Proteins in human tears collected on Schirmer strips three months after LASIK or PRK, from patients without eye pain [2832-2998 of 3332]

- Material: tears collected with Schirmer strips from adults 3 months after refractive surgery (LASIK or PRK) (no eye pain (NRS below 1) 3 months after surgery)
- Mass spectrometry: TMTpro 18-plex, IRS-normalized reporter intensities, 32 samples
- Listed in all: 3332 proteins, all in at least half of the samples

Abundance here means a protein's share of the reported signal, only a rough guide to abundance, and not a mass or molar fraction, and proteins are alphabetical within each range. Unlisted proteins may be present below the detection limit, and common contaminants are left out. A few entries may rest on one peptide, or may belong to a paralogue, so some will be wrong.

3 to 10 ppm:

| Symbol | Protein name |
| --- | --- |
| AAGAB | Alpha- and gamma-adaptin-binding protein p34 |
| AAK1 | AP2-associated protein kinase 1 |
| ACACA | Acetyl-CoA carboxylase 1 |
| ACIN1 | Apoptotic chromatin condensation inducer in the nucleus |
| ACSL6 | Long-chain-fatty-acid--CoA ligase 6 |
| ADAM9 | Disintegrin and metalloproteinase domain-containing protein 9 |
| APOBEC3C | DNA dC->dU-editing enzyme APOBEC-3C |
| APPL2 | DCC-interacting protein 13-beta |
| ARFGAP1 | ADP-ribosylation factor GTPase-activating protein 1 |
| ARMC6 | Armadillo repeat-containing protein 6 |
| ASRGL1 | Isoaspartyl peptidase/L-asparaginase |
| ATP8B1 | Phospholipid-transporting ATPase IC |
| BCCIP | BRCA2 and CDKN1A-interacting protein |
| BMP3 | Bone morphogenetic protein 3 |
| BST1 | ADP-ribosyl cyclase/cyclic ADP-ribose hydrolase 2 |
| C17orf75 | Protein Njmu-R1 |
| CBFB | Core-binding factor subunit beta |
| CCDC124 | Coiled-coil domain-containing protein 124 |
| CDA | Cytidine deaminase |
| CHST14 | Carbohydrate sulfotransferase 14 |
| CLIC2 | Chloride intracellular channel protein 2 |
| CLIC5 | Chloride intracellular channel protein 5 |
| COG5 | Conserved oligomeric Golgi complex subunit 5 |
| CROT | Peroxisomal carnitine O-octanoyltransferase |
| CTSO | Cathepsin O |
| CXorf38 | Uncharacterized protein CXorf38 |
| DCP1A | mRNA-decapping enzyme 1A |
| DDRGK1 | DDRGK domain-containing protein 1 |
| DOCK5 | Dedicator of cytokinesis protein 5 |
| DOCK9 | Dedicator of cytokinesis protein 9 |
| DPH2 | 2-(3-amino-3-carboxypropyl)histidine synthase subunit 2 |
| EIF2B4 | Translation initiation factor eIF2B subunit delta |
| ERC1 | ELKS/Rab6-interacting/CAST family member 1 |
| ERICH5 | Glutamate-rich protein 5 |
| EWSR1 | RNA-binding protein EWS |
| EXOC6B | Exocyst complex component 6B |
| FADD | FAS-associated death domain protein |
| FAF2 | FAS-associated factor 2 |
| FAM98A | Protein FAM98A |
| FCHO2 | F-BAR domain only protein 2 |
| FLAD1 | FAD synthase |
| FOLR1 | Folate receptor alpha |
| FUNDC2 | FUN14 domain-containing protein 2 |
| GALNT12 | Polypeptide N-acetylgalactosaminyltransferase 12 |
| GAR1 | H/ACA ribonucleoprotein complex subunit 1 |
| GCLM | Glutamate--cysteine ligase regulatory subunit |
| GGT6 | Glutathione hydrolase 6 |
| GNAI1 | Guanine nucleotide-binding protein G(i) subunit alpha-1 |
| GOLPH3 | Golgi phosphoprotein 3 |
| HAL | Histidine ammonia-lyase |
| HECTD1 | E3 ubiquitin-protein ligase HECTD1 |
| HMGB3 | High mobility group protein B3 |
| IGHV1-58 | Immunoglobulin heavy variable 1-58 |
| IGLV3-10 | Immunoglobulin lambda variable 3-10 |
| IL16 | Pro-interleukin-16 |
| IPO4 | Importin-4 |
| IRF3 | Interferon regulatory factor 3 |
| KCTD21 | BTB/POZ domain-containing protein KCTD21 |
| KLHL14 | Kelch-like protein 14 |
| LACTB | Serine beta-lactamase-like protein LACTB, mitochondrial |
| LPCAT2 | Lysophosphatidylcholine acyltransferase 2 |
| LSM7 | U6 snRNA-associated Sm-like protein LSm7 |
| MACC1 | Metastasis-associated in colon cancer protein 1 |
| MAGED2 | Melanoma-associated antigen D2 |
| MAGT1 | Dolichyl-diphosphooligosaccharide--protein glycosyltransferase subunit MAGT1 |
| MAN1A2 | Mannosyl-oligosaccharide 1,2-alpha-mannosidase IB |
| MAPKAPK2 | MAP kinase-activated protein kinase 2 |
| MAPKAPK3 | MAP kinase-activated protein kinase 3 |
| MAST4 | Microtubule-associated serine/threonine-protein kinase 4 |
| MCCC1 | Methylcrotonoyl-CoA carboxylase subunit alpha, mitochondrial |
| MICAL1 | [F-actin]-monooxygenase MICAL1 |
| MIEN1 | Migration and invasion enhancer 1 |
| MKRN2 | E3 ubiquitin-protein ligase makorin-2 |
| MMS19 | MMS19 nucleotide excision repair protein homolog |
| MOCOS | Molybdenum cofactor sulfurase |
| MON1B | Vacuolar fusion protein MON1 homolog B |
| MST1 | Hepatocyte growth factor-like protein |
| MTMR1 | Phosphatidylinositol-3-phosphate phosphatase MTMR1 |
| MYO1E | Unconventional myosin-Ie |
| NDUFA5 | NADH dehydrogenase [ubiquinone] 1 alpha subcomplex subunit 5 |
| NDUFS6 | NADH dehydrogenase [ubiquinone] iron-sulfur protein 6, mitochondrial |
| NEMF | Ribosome quality control complex subunit NEMF |
| NFKBIB | NF-kappa-B inhibitor beta |
| NTMT1 | N-terminal Xaa-Pro-Lys N-methyltransferase 1 |
| NUDT4 | Diphosphoinositol polyphosphate phosphohydrolase 2 |
| NUP58 | Nucleoporin p58/p45 |
| OSBPL2 | Oxysterol-binding protein-related protein 2 |
| OSBPL9 | Oxysterol-binding protein-related protein 9 |
| PAAF1 | Proteasomal ATPase-associated factor 1 |
| PARD6B | Partitioning defective 6 homolog beta |
| PAWR | PRKC apoptosis WT1 regulator protein |
| PGLYRP1 | Peptidoglycan recognition protein 1 |
| PHKG2 | Phosphorylase b kinase gamma catalytic chain, liver/testis isoform |
| PIP4K2A | Phosphatidylinositol 5-phosphate 4-kinase type-2 alpha |
| PITPNC1 | Cytoplasmic phosphatidylinositol transfer protein 1 |
| PLD3 | 5'-3' exonuclease PLD3 |
| PLOD3 | Multifunctional procollagen lysine hydroxylase and glycosyltransferase LH3 |
| PMPCA | Mitochondrial-processing peptidase subunit alpha |
| PMPCB | Mitochondrial-processing peptidase subunit beta |
| POLR2E | DNA-directed RNA polymerases I, II, and III subunit RPABC1 |
| PPP1CC | Serine/threonine-protein phosphatase PP1-gamma catalytic subunit |
| PTPRS | Receptor-type tyrosine-protein phosphatase S |
| RAB24 | Ras-related protein Rab-24 |
| RAB38 | Ras-related protein Rab-38 |
| RABL6 | Rab-like protein 6 |
| RER1 | Protein RER1 |
| RHOC | Rho-related GTP-binding protein RhoC |
| RHPN2 | Rhophilin-2 |
| RMDN3 | Regulator of microtubule dynamics protein 3 |
| RPS6KB1 | Ribosomal protein S6 kinase beta-1 |
| RPTOR | Regulatory-associated protein of mTOR |
| RRAGC | Ras-related GTP-binding protein C |
| RUSF1 | RUS family member 1 |
| SEMA4B | Semaphorin-4B |
| SETD3 | Actin-histidine N-methyltransferase |
| SIRT5 | NAD-dependent protein deacylase sirtuin-5, mitochondrial |
| SNAP23 | Synaptosomal-associated protein 23 |
| SNX15 | Sorting nexin-15 |
| SNX17 | Sorting nexin-17 |
| SPINT2 | Kunitz-type protease inhibitor 2 |
| SRSF10 | Serine/arginine-rich splicing factor 10 |
| SRSF9 | Serine/arginine-rich splicing factor 9 |
| STK4 | Serine/threonine-protein kinase 4 |
| SVIL | Supervillin |
| SYNE2 | Nesprin-2 |
| TBL1XR1 | F-box-like/WD repeat-containing protein TBL1XR1 |
| TCAF2 | TRPM8 channel-associated factor 2 |
| TCEA1 | Transcription elongation factor A protein 1 |
| TFRC | Transferrin receptor protein 1 |
| THTPA | Thiamine-triphosphatase |
| TMEM167A | Protein kish-A |
| TNS1 | Tensin-1 |
| TOR1A | Torsin-1A |
| TP53RK | EKC/KEOPS complex subunit TP53RK |
| TRMT10C | tRNA methyltransferase 10 homolog C |
| TST | Thiosulfate sulfurtransferase |
| TTC22 | Tetratricopeptide repeat protein 22 |
| TTC27 | Tetratricopeptide repeat protein 27 |
| TUBA1B | Tubulin alpha-1B chain |
| UBR1 | E3 ubiquitin-protein ligase UBR1 |
| WDR11 | WD repeat-containing protein 11 |
| WLS | Protein wntless homolog |

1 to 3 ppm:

| Gene | Name |
| --- | --- |
| ARRB2 | Beta-arrestin-2 |
| ATP13A1 | Endoplasmic reticulum transmembrane helix translocase |
| CHM | Rab proteins geranylgeranyltransferase component A 1 |
| CHST1 | Carbohydrate sulfotransferase 1 |
| CRBN | Protein cereblon |
| EPHA7 | Ephrin type-A receptor 7 |
| EPS15L1 | Epidermal growth factor receptor substrate 15-like 1 |
| FARP2 | FERM, ARHGEF and pleckstrin domain-containing protein 2 |
| FERMT1 | Fermitin family homolog 1 |
| FYCO1 | FYVE and coiled-coil domain-containing protein 1 |
| HDGFL3 | Hepatoma-derived growth factor-related protein 3 |
| HSD17B2 | 17-beta-hydroxysteroid dehydrogenase type 2 |
| LETM1 | Mitochondrial proton/calcium exchanger protein |
| MEMO1 | Protein MEMO1 |
| NCEH1 | Neutral cholesterol ester hydrolase 1 |
| NSUN2 | RNA cytosine C(5)-methyltransferase NSUN2 |
| OSBPL3 | Oxysterol-binding protein-related protein 3 |
| PIK3C3 | Phosphatidylinositol 3-kinase catalytic subunit type 3 |
| POGLUT3 | Protein O-glucosyltransferase 3 |
| PSAPL1 | Proactivator polypeptide-like 1 |
| RAP2B | Ras-related protein Rap-2b |
| SDSL | Serine dehydratase-like |
| SMARCC2 | SWI/SNF complex subunit SMARCC2 |
| TIMM50 | Mitochondrial import inner membrane translocase subunit TIM50 |
| UBTF | Nucleolar transcription factor 1 |